**Sus scrofa XP_020943702.1, band 4.1-like protein 2 isoform X1**

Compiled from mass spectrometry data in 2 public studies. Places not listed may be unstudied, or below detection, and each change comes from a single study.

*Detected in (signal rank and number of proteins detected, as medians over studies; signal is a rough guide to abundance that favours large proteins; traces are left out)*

- skeletal muscle (thigh); #920 of 1700 (1 study)
- skeletal muscle; #890 of 1400 (1 study)
- skeletal muscle (upper arm); #960 of 1600 (1 study)